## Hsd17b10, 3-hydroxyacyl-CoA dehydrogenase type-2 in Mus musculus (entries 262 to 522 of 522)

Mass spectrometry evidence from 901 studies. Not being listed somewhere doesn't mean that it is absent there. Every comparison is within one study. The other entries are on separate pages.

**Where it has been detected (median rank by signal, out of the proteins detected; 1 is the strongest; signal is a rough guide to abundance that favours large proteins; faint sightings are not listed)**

T-cell blasts [rank 1100 of 4100 (1 study)]
activated CD4+ T cells [rank 1100 of 4600 (2 studies, 1000 to 1200)]
sublingual gland [rank 1000 of 3900 (1 study)]
cerebral cortex [rank 1100 of 4400 (16 studies, middle half 760 to 1600)]
lung neutrophils [rank 1100 of 4000 (2 studies, 860 to 1300)]
spermatocytes [rank 1400 of 7000 (1 study)]
MPC3 cells [rank 850 of 2500 (1 study)]
nucleus pulposus [rank 1100 of 4300 (1 study)]
activated T cells [rank 810 of 2300 (1 study)]
lung tumor [rank 1200 of 5000 (2 studies)]
forebrain excitatory neurons [rank 1200 of 4700 (1 study)]
bone marrow pro/pre-B cells [rank 1100 of 4200 (1 study)]
MutuDC cells [rank 1400 of 6400 (1 study)]
podocytes [rank 1300 of 5500 (2 studies, 590 to 2000)]
neuroblastoma tumor [rank 1600 of 8200 (2 studies, 860 to 2300)]
cancer-associated fibroblasts [rank 1300 of 5500 (1 study)]
gonadal white adipose tissue [rank 580 of 1000 (1 study)]
cornea (Mus musculus with Homo sapiens) [rank 520 of 830 (1 study)]
intestine [rank 1400 of 6000 (4 studies, 970 to 1900)]
pelvis [rank 1400 of 6100 (1 study)]
RIL-175 cells [rank 790 of 1900 (1 study)]
cornea [rank 540 of 880 (1 study)]
olfactory bulb [rank 1100 of 3600 (3 studies, 300 to 1100)]
skin [rank 940 of 2600 (4 studies, 740 to 1400)]
prefrontal cortex [rank 1400 of 5600 (4 studies, 850 to 2400)]
lung tumor-derived cells [rank 790 of 1800 (1 study)]
motor cortex [rank 840 of 2100 (1 study)]
LLC cells [rank 1400 of 5500 (1 study)]
cortico-hippocampal neurons [rank 1100 of 3800 (1 study)]
forearm bone [rank 1500 of 6400 (1 study)]
flexor digitorum brevis muscle [rank 760 of 1700 (1 study)]
bone marrow-derived dendritic cells (Mus musculus with Murine coronavirus) [rank 950 of 2600 (1 study)]
fetal liver HSPCs [rank 1200 of 3800 (1 study)]
bone marrow inflammatory monocytes [rank 1600 of 6700 (1 study)]
cortical projection neurons [rank 730 of 1400 (1 study)]
inhibitory forebrain neurons [rank 1200 of 3800 (1 study)]
cardiac endothelial cells [rank 900 of 2100 (1 study)]
bone marrow-derived dendritic cells [rank 1100 of 2900 (2 studies, 880 to 1200)]
mIMCD-3 cells [rank 1400 of 5100 (2 studies, 1000 to 1800)]
dentate gyrus granule cell layer [rank 1200 of 3700 (1 study)]
splenic CD4+ T cells [rank 860 of 1700 (1 study)]
lens fiber cells [rank 1000 of 2300 (1 study)]
aortic arch [rank 930 of 1900 (2 studies, 680 to 1200)]
neural retina [rank 1700 of 6200 (2 studies, 1600 to 1700)]
ear dermis [rank 950 of 2000 (1 study)]
colon (Mus musculus with Citrobacter rodentium) [rank 1500 of 4700 (1 study)]
retina [rank 1200 of 3100 (13 studies, middle half 1100 to 1300)]
spermatogonia [rank 1700 of 5900 (2 studies, 1600 to 1800)]
femur [rank 1800 of 6200 (1 study)]
synovial fluid cells [rank 1300 of 3100 (1 study)]
calvaria [rank 1500 of 4600 (1 study)]
RAW264.7 cells (Mus musculus with Streptococcus suis) [rank 1200 of 2800 (1 study)]
colonic mucus [rank 900 of 1500 (1 study)]
pericytes [rank 1600 of 5000 (1 study)]
back skin dermis [rank 1000 of 1900 (1 study)]
midbrain [rank 1700 of 5100 (1 study)]
dorsal root ganglion macrophages [rank 1000 of 1900 (1 study)]
cultured hippocampal neurons [rank 1600 of 4400 (1 study)]
cortical astrocytes [rank 1500 of 3900 (2 studies, 660 to 2400)]
neural progenitor cells [rank 1200 of 2400 (3 studies, 650 to 1600)]
B16-F10 cells [rank 2100 of 7400 (1 study)]
reticulocytes [rank 1100 of 2000 (1 study)]
Pfa1 embryonic fibroblasts [rank 1100 of 1900 (1 study)]
blood basophils [rank 1600 of 3700 (1 study)]
pre-B cells [rank 1500 of 3100 (1 study)]
pancreatic ductal adenocarcinoma xenograft (Homo sapiens with Mus musculus) [rank 1400 of 2800 (1 study)]
round spermatids [rank 2200 of 6100 (2 studies, 1700 to 2600)]
kidney abscess (Mus musculus with Staphylococcus aureus) [rank 1300 of 2100 (1 study)]
lymph node T cells [rank 2400 of 7000 (1 study)]
cecal contents (microbial community with Mus musculus) [rank 1200 of 1800 (1 study)]
abscess interface (Mus musculus with Staphylococcus aureus) [rank 1400 of 2200 (1 study)]
intestinal crypts [rank 1800 of 3800 (2 studies, 1600 to 2100)]
induced regulatory T cells [rank 1900 of 3800 (1 study)]
saliva [rank 1800 of 2700 (1 study)]
NSC-34 cells [rank 2700 of 6300 (1 study)]
mammary xenograft tumor (Homo sapiens with Mus musculus) [rank 3100 of 8100 (1 study)]
N9 microglia [rank 2900 of 6300 (1 study)]
hippocampal graft (Homo sapiens with Mus musculus) [rank 3300 of 7600 (1 study)]
MH22a cells [rank 3100 of 6300 (1 study)]
B16 cells [rank 3100 of 5600 (1 study)]
mast cells [rank 3800 of 6600 (1 study)]

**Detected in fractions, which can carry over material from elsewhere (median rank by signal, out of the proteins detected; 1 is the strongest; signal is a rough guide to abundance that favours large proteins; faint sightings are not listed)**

mesothelial cells, membranes [rank 100 of 6000 (1 study)]
kidney tubular epithelial cells, mitochondria [rank 67 of 1400 (1 study)]
brown adipocytes, mitochondria [rank 110 of 3200 (1 study)]
liver, mitochondria [rank 92 of 1800 (8 studies, middle half 66 to 160)]
heart, membranes [rank 170 of 3800 (2 studies, 52 to 300)]
bone marrow, membranes [rank 300 of 8500 (1 study)]
kidney, mitochondria [rank 130 of 1600 (1 study)]
brain, mitochondria [rank 180 of 2400 (3 studies, 160 to 300)]
liver, cytoplasm [rank 310 of 6600 (1 study)]
liver, nuclear extract [rank 310 of 6500 (1 study)]
inferior colliculus, synaptosome-enriched P2 fraction [rank 270 of 4700 (1 study)]
brown adipose tissue, mitochondria [rank 140 of 1100 (6 studies, 120 to 290)]
heart, mitochondria [rank 140 of 990 (14 studies, middle half 120 to 160)]
kidney, extracted fraction [rank 220 of 2300 (1 study)]
liver, extracellular vesicles [rank 170 of 1400 (1 study)]
frontal cortex, synaptosomes [rank 250 of 3000 (1 study)]
liver, membranes [rank 280 of 3500 (1 study)]
induced regulatory T cells, cell surface [rank 250 of 2400 (1 study)]
skeletal muscle, mitochondria [rank 150 of 800 (2 studies, 140 to 160)]
brain microvessels, microvascular fragments [rank 510 of 9100 (1 study)]
GT1-7 cells, mitochondria [rank 330 of 3400 (1 study)]
hepatic stellate cells, membranes [rank 360 of 3900 (1 study)]
intestinal organoids, mitochondria [rank 300 of 2700 (1 study)]
kidney, nuclear extract [rank 520 of 7200 (1 study)]
cortical neuron soma, soma [rank 470 of 5800 (1 study)]
embryonic stem cells, nucleus [rank 470 of 5400 (2 studies, 330 to 610)]
GT1-7 cells, light organelle pellet [rank 380 of 3500 (1 study)]
pancreas, extracellular matrix-enriched fraction [rank 230 of 1200 (1 study)]
pancreas, soluble fraction [rank 440 of 4000 (1 study)]
small intestinal epithelial cells, membranes [rank 570 of 6400 (1 study)]
skeletal muscle, soluble fraction [rank 400 of 3100 (1 study)]
cortical neuron neurites, neurites [rank 500 of 4500 (1 study)]
embryonic fibroblasts, membranes [rank 450 of 3700 (1 study)]
cerebellar neurons, axons [rank 250 of 1100 (1 study)]
primary hepatocytes, insoluble fraction [rank 350 of 2200 (1 study)]
liver, extracellular matrix [rank 430 of 2800 (1 study)]
heart left ventricle, soluble fraction [rank 530 of 3800 (1 study)]
hippocampus, synaptosomes [rank 610 of 4800 (5 studies, 470 to 960)]
striatum, synaptic membranes [rank 480 of 2700 (2 studies, 410 to 560)]
hippocampus, P2 membrane fraction [rank 500 of 2900 (1 study)]
cerebral cortex, synaptosomes [rank 770 of 6400 (2 studies, 630 to 910)]
liver, nucleus [rank 530 of 2800 (1 study)]
splenic dendritic cells, intracellular compartment [rank 390 of 1500 (1 study)]
brain and spinal cord, myelin [rank 670 of 4400 (1 study)]
gastrocnemius muscle, soluble fraction [rank 670 of 4300 (1 study)]
embryonic fibroblasts, chromatin gradient fraction 4 [rank 460 of 1900 (1 study)]
C2C12 cells, cytoplasm [rank 920 of 6900 (1 study)]
embryonic stem cells, nuclear extract [rank 690 of 3800 (1 study)]
hippocampus, FACS-sorted mossy fiber synaptosomes [rank 550 of 2400 (1 study)]
lung, nuclear extract [rank 960 of 7400 (1 study)]
primary hepatocytes, culture medium [rank 610 of 2900 (1 study)]
heart, decellularized extracellular matrix [rank 620 of 2600 (1 study)]
gonadal white adipocytes, culture medium [rank 1000 of 6900 (1 study)]
cerebral cortex, synaptoneurosomes [rank 940 of 5500 (2 studies, 660 to 1200)]
brain, synaptic vesicles [rank 710 of 3100 (1 study)]
iKras PDAC cells, OOPS organic phase [rank 670 of 2600 (1 study)]
synaptosomes [rank 640 of 2300 (2 studies, 460 to 830)]
lung, extracellular vesicles [rank 830 of 3600 (1 study)]
prefrontal cortex, synaptic membranes [rank 810 of 3100 (1 study)]
brain, membranes [rank 940 of 3900 (3 studies, 480 to 1100)]
cerebellum, synaptic membranes [rank 850 of 3000 (1 study)]
retina, membranes [rank 1100 of 4200 (1 study)]
stem cells, chromatin [rank 1100 of 4300 (1 study)]
brain, synaptoneurosomes [rank 1100 of 4300 (1 study)]
pluripotent stem cells, chromatin [rank 1400 of 5600 (1 study)]
brain endothelial cells, extracellular vesicles [rank 1300 of 4900 (1 study)]
hippocampus, cytosol [rank 1900 of 7800 (1 study)]
cerebral cortex, cytosol [rank 2100 of 8200 (1 study)]

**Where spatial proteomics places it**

mitochondrion [cortical neurons, liver, E14TG2a cells]

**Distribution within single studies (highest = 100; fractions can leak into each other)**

right ventricle 100, left ventricle 76, left atrium 37, right atrium 34
mesangial cells 100, podocytes 79, glomerular endothelial cells 48
liver 100, kidney 88, brain 44
kidney 100, lung 59, thymus 30, spleen 29
liver 100, kidney 55, brain 23
heart 100, liver 55, stomach 41, gonadal adipose tissue 29, down to small intestine 8
sciatic nerve 100, dorsal root ganglion 55, dorsal spinal cord 48, paw skin 30
fractions of 4T1 cells: blebbisomes 100, 2800 g pellet 37, motile vesicles 26, large extracellular vesicles 16, down to small extracellular vesicles 2

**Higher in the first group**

quizartinib (24 h) vs untreated [mouse Ba/F3 cells expressing FLT3-ITD with the insertion in the juxtamembrane domain]: 1.6x (n=4)
Compound 27 Elovl1 inhibitor (7 days) vs vehicle [membrane fraction of bone marrow cells from INR leukemic mice co-cultured with bone marrow endothelial cells]: 1.6x (n=3)
CYLD-deficient vs wild-type, day 3 of reprogramming [mouse embryonic fibroblasts and early iPSC colonies during reprogramming with Yamanaka factors]: 2.4x (n=3)
CYLD-deficient vs wild-type, day 4 of reprogramming [mouse embryonic fibroblasts and early iPSC colonies during reprogramming with Yamanaka factors]: 2.2x (n=3)
COX10 knockout vs wild type [gastrocnemius muscle of adult male mice]: 1.8x (n=3)
96 h vs 0 h [mouse embryonic stem cell-derived gastruloids]: 1.7x (n=3)
120 h vs 0 h [mouse embryonic stem cell-derived gastruloids]: 2.1x (n=3)
Ssbp1 knockout vs control [ultrapure mitochondria isolated from hearts of 17-week-old mice]: 1.3x (n=5)
Ant1 knockout vs wild type [hearts of C57BL/6J mice]: 1.7x (n=3)
4 weeks vs 1 week of age [kidney of C57BL/6J mice]: 2.3x (n=10)
NPLC0393 vs no NPLC0393, both with CCl4 [liver of male C57BL/6 mice]: 1.4x (n=3)
IMT vs vehicle, both on a chow diet [liver tissue of adult male C57BL/6N mice on a chow diet]: 1.6x (n=3)
high-fat diet vs chow diet, both vehicle-treated [liver tissue of adult male C57BL/6N mice on a high-fat diet vs liver tissue of adult male C57BL/6N mice on a chow diet]: 1.5x (n=3)
IMT vs vehicle, both on a chow diet [ultrapure mitochondria isolated from liver of adult male C57BL/6N mice on a chow diet]: 1.5x (n=3)
high-fat diet steatosis vs control diet [extracellular vesicles secreted from mouse liver]: 3.4x (n=10)
lanifibranor (30 mg/kg, 21 days) vs vehicle [liver of female Lal-/- (lysosomal acid lipase-deficient) mice]: 2.8x (n=4)
p62 T352A knock-in vs p62 wild type, both with hepatocyte Atg7 knockout [cytoplasmic fraction of livers from 3-month-old C57BL/6 mice]: 1.8x
IgE and IL-4 vs untreated [cultured primary mouse mast cells]: 1.6x (n=4)
4F mini-oocytes (day 21) vs in vivo fully grown oocytes [oocyte-like cells (mini-oocytes) induced in culture from mouse embryonic stem cells vs fully grown oocytes collected from ovaries of mice]: 1.6x (n=3)
postnatal day 5 vs day 2 [oocytes isolated from mouse ovaries]: 1.6x (n=6)
24 h 2D culture of primary hepatocytes vs whole liver [primary hepatocytes isolated from liver of adult male C57BL/6NTac mice and 2D-cultured vs liver of adult male C57BL/6NTac mice]: 6.2x (n=8)
cold (5 °C) vs thermoneutral (30 °C), 3 weeks [subcutaneous white adipose tissue of male C57BL/6J mice]: 1.8x (n=5)
human aromatase overexpression (AROM+) vs wild type [testis of 11-month-old male mice]: 2.1x (n=3)

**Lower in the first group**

low-quality vs standard-quality feeder layer, medium at 16 h [conditioned medium of lethally irradiated mouse 3T3-J2 fibroblast feeder cells]: quantified only in SQ 16 h (n=3)
anti-CD40 + IL-4 (40 h) vs naive [B cells purified from lymph nodes of adult C57BL/6 mice]: 1.7x (n=3)
anti-IgM + anti-CD40 (40 h) vs naive [B cells purified from lymph nodes of adult C57BL/6 mice]: 1.5x (n=3)
anti-IgM + anti-CD40 + IL-4 (40 h) vs naive [B cells purified from lymph nodes of adult C57BL/6 mice]: 1.6x (n=3)
anti-IgM + IL-4 (40 h) vs naive [B cells purified from lymph nodes of adult C57BL/6 mice]: 1.7x (n=3)
blastocyst vs full-grown oocyte [blastocysts from C57BL/6J female x PWK/PhJ male mice, cultured in vitro from 8-cell embryos vs full-grown oocytes of C57BL/6J female mice]: 1.6x (n=2)
cold (6 °C) for 7 days vs thermoneutrality (30 °C) [crude mitochondrial fraction from brown adipose tissue of adult mice]: 1.6x (n=3)
high-fat diet vs normal chow diet [interscapular brown adipose tissue of mice]: 1.5x (n=4)
CD3/CD28 stimulation for 48 h vs not stimulated, Foxk1 knockout [CD8+ T cells from wild-type mice]: 2.3x (n=4)
DSS colitis day 10 vs healthy [decellularized extracellular matrix of colon from mice]: 1.9x (n=5)
wild-type C. rodentium-attached cells (6 dpi) vs uninfected [EpCAM+ colonic epithelial cells sorted from distal colon of C57BL/6 mice]: 1.7x (n=3)
CRM12 C. rodentium-attached cells (6 dpi) vs uninfected [EpCAM+ colonic epithelial cells sorted from distal colon of C57BL/6 mice]: 1.4x (n=3)
Usp30 knockout vs wild type, IL-2 maintained [in vitro activated cytotoxic T lymphocytes from mouse, maintained in IL-2]: 2.7x (n=4)
Usp30 knockout vs wild type, both restimulated with anti-CD3 for 4.5 h [in vitro activated cytotoxic T lymphocytes from mouse, maintained in IL-2]: 3.2x (n=4)
Usp30 knockout vs wild type, both restimulated with anti-CD3 for 4.5 h plus cycloheximide [in vitro activated cytotoxic T lymphocytes from mouse, maintained in IL-2]: 2.7x (n=4)
epiblast-like stem cells (72 h) vs 2iL ground state [mouse E14Tg2a embryonic stem cells]: 2.1x (n=3)
2iL to serum/LIF for 1 day vs 2iL [mouse E14Tg2a embryonic stem cells]: 1.7x (n=3)
2iL to serum/LIF for 3 days vs 2iL [mouse E14Tg2a embryonic stem cells]: 2.1x (n=3)
XO vs XX wild type [female 1.8 XX mouse embryonic stem cells]: 1.7x (n=6)
epiblast-like cells (48 h differentiation) vs naive embryonic stem cells, both wild type [epiblast-like cells differentiated for 48 h from mouse J1 embryonic stem cells vs naive mouse J1 embryonic stem cells cultured in 2i/LIF]: 1.6x (n=3)
4 weeks high-fat diet then 4 weeks chow vs 8 weeks regular chow [epididymal visceral white adipose tissue of mice]: 2.1x (n=5)
heterozygous Chchd10 mutant knock-in vs wild type [heart tissue of mice]: 1.9x (n=4)
AAV wild-type Rbm20 vs PBS, in wild-type mice [hearts of mice]: 1.4x (n=4)
Rbm20-R636Q homozygous (DCM) vs wild type, both given PBS [hearts of mice]: 1.5x (n=4)
Rbm20 P635L knock-in vs wild type [NP-40 soluble fraction of left ventricles of 14-17 week old mice]: 1.6x (n=6)
Rbm20 R636Q knock-in vs wild type [NP-40 soluble fraction of left ventricles of 14-17 week old mice]: 1.8x (n=6)
Rbm20 knockout vs wild type [NP-40 soluble fraction of left ventricles of 14-17 week old mice]: 1.3x (n=4)
extracellular Kdo2-lipid A (1 ng/mL, 24 h) vs untreated [immortalized bone-marrow-derived macrophages from mice]: 1.5x (n=3)
Pam3CSK4 priming then transfected lipid IVa vs untreated [immortalized bone-marrow-derived macrophages from mice]: 3.4x (n=3)
LPS (6 h) vs untreated [immortalized mouse macrophages (wild type)]: 2x (n=3)
LPS (24 h) vs untreated [immortalized mouse macrophages (wild type)]: 1.8x (n=3)
LPS (6 h) vs untreated, in MARCKS knockout cells [immortalized mouse macrophages with CRISPR MARCKS knockout]: 2x (n=3)
LPS (24 h) vs untreated, in MARCKS knockout cells [immortalized mouse macrophages with CRISPR MARCKS knockout]: 2.2x (n=3)
high-fat diet-induced obesity vs chow-fed control [inguinal white adipose tissue of adult male C57BL/6J mice]: 2.4x (n=5)
wild-type Citrobacter rodentium infection vs uninfected [intestinal epithelial cells isolated from the colon of mice]: 1.3x (n=2)
unilateral ureteral obstruction vs sham operation [kidney of adult mice]: 2.9x (n=5)
liver-specific Uox knockout vs control [kidney of mice with hepatocyte-specific Uox deletion and control mice]: 1.6x (n=6)
high-fat diet, L-NAME and chronic hypoxia vs standard chow diet [left ventricle of adult mice]: 1.6x (n=5)
Apc/Smad4 intestinal cancer cachexia vs wild-type littermates, males [liver of C57BL/6N-background mice]: 1.3x (n=2)
Fbxl4 knockout vs wild type [liver of 1-year-old mice]: 1.5x (n=3)
CCl4 vs olive oil control [liver of male C57BL/6 mice]: 1.6x (n=3)
NRF1 knockout vs control [liver of adult C57BL/6 mice]: 1.5x (n=12)
hepatocyte-specific Atg7 knockout vs control [cytoplasmic fraction of livers from 3-month-old C57BL/6 mice]: 1.6x
monocytic MDSC vs TAM [purified monocytic myeloid-derived suppressor cells differentiated ex vivo from bone marrow of C57BL/6 mice vs ex vivo differentiated bone marrow-derived myeloid cells of C57BL/6 mice cultured in B16F0-MCSF conditioned medium]: 2.5x (n=3)
Pkp2 conditional knockout vs control [right ventricle of mice]: 1.7x (n=5)
activated (CD11a-positive) vs control (CD11a-negative) CD4+ T cells, in wild-type mice [flow-sorted splenic CD4+ T cells from Plasmodium chabaudi-infected mice at day 6 of infection]: 1.9x (n=3)
activated (CD11a-positive) vs control (CD11a-negative) CD4+ T cells, in P2rx7 knockout mice [flow-sorted splenic CD4+ T cells from Plasmodium chabaudi-infected mice at day 6 of infection]: 2x (n=3)
smooth muscle-specific LRP1 knockout vs wild type [superior mesenteric artery of 14-week-old mice]: 1.6x (n=4)
Stat3 S727 mutant vs wild type [in vitro differentiated Th17 T cells from mouse]: 1.5x (n=4)

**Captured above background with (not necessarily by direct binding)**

astrocyte TurboID endfoot pull-down vs tdTomato control pull-down, both PBS-injected [streptavidin pull-downs of biotinylated proteins from isolated cortical blood vessels of adult mice with astrocyte-specific AAV expression]: quantified only in TurboID PBS (n=3)
Twinkle-K320E-APEX2 vs empty vector [APEX2 proximity-labelling streptavidin pull-downs from mouse C2C12 myoblasts]: 5x (n=3)
HRP-coated E. coli phagosome labeling vs unlabeled E. coli control [phagosome lumen proximity-labeling pull-downs from immortalized mouse bone marrow-derived macrophages]: quantified only in HRP E. coli (n=3)
RACK2 pull-down vs beads without RACK2, both with 10 uM KIKIC peptide [pull-downs with avidin beads from mouse liver lysate]: 2.3x (n=2)
Biotin-pd7SK pull-down vs scrambled Biotin-scr control [streptavidin pull-downs with biotinylated RNA oligonucleotides from lysate of mouse NSC-34 cells]: 4.1x (n=3)
B2 SINE 5' fragment RNA pull-down vs biotin-only pull-down [sciatic nerve axoplasm of mice, pulled down with biotinylated RNA]: 2.8x (n=3)

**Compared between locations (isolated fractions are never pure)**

big EVs vs small EVs [Mus musculus 4T1 cells]: quantified only in big EVs (n=3)
MoVes vs small EVs [extracellular vesicles from mouse 4T1 breast cancer cells]: 12x higher (n=3)
brain capillary fraction vs whole brain lysate [Mus musculus]: 1.6x higher (n=4)
heart vs skeletal muscle [Mus musculus]: 1.6x higher (n=4)
kidney vs brain [Mus musculus]: 2x higher (n=2)
kidney vs brain [Mus musculus]: 2.3x higher (n=2)
kidney vs liver, ZT4 [Mus musculus nuclear extract]: 1.8x lower (n=3)
kidney vs liver, ZT7 [Mus musculus nuclear extract]: 2.5x lower (n=3)
abscess vs cortex, 4 days post infection [Mus musculus]: 3.2x lower (n=3)
left atrium vs left ventricle [heart tissue of mice]: 2x lower (n=3)
lobule layer 8 vs lobule layer 1 [hepatocytes sorted by CD73 and E-cadherin from mouse liver]: 1.9x lower (n=5)
liver vs brain [Mus musculus]: 2.3x higher (n=2)
liver vs brain [Mus musculus]: 4.2x higher (n=2)
lung vs kidney [Mus musculus]: 1.9x lower (n=3)
lung vs liver [Mus musculus membranes]: 4.4x lower (n=3)
lung vs liver, ZT7 [Mus musculus nuclear extract]: 3.2x lower (n=3)
lung vs liver, ZT10 [Mus musculus nuclear extract]: 3.5x lower (n=3)
mesangial cells vs endothelial cells [Mus musculus]: 2x higher (n=5)
podocytes vs endothelial cells [Mus musculus]: 1.6x higher (n=5)
outer nuclear layer vs photoreceptor segments, in control mice [Mus musculus]: 3.4x lower (n=6)
right atrium vs right ventricle [heart tissue of mice]: 2.7x lower (n=3)
TIS vs parental cell lysate [Mus musculus T-cell blasts]: 11x lower (n=3)
exosomes vs parental cell lysate [Mus musculus T-cell blasts]: 4.3x lower (n=3)
TIS vs parental cell lysate [Mus musculus T-cell blasts]: 7.6x lower (n=3)
exosomes vs parental cell lysate [Mus musculus T-cell blasts]: 8x lower (n=3)